Title: PF3D7_1142500 60S ribosomal protein L28, Plasmodium falciparum

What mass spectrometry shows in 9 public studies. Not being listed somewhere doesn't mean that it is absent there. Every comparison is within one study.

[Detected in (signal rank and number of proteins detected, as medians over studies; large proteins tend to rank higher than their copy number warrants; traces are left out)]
- gametocytes	#120 of 4300 (1 study)
- asexual blood stage (Plasmodium falciparum with Homo sapiens)	#210 of 5900 (1 study)
- cultured cells (Plasmodium falciparum with Homo sapiens)	#150 of 2500 (1 study)
- cultured cells	#240 of 3500 (3 studies, 120 to 490)
- stage V gametocytes	#470 of 2300 (1 study)

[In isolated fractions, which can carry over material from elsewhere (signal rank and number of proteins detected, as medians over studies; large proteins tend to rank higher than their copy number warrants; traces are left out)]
- gametocytes, 45-60% sucrose fraction	#500 of 1700 (1 study)

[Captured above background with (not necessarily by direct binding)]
- PfAP2-P-3HA pull-down vs control pull-down — anti-HA immunoprecipitates from Plasmodium falciparum DiCre clone II3 parasites in human erythrocytes at 16 h post-invasion — 2.5-fold (n=3)
- GEXP15-HA-GFP IP vs parental strain IP — anti-GFP immunoprecipitates from soluble extracts of Plasmodium falciparum 3D7 late trophozoites and schizonts — 10-fold (n=3)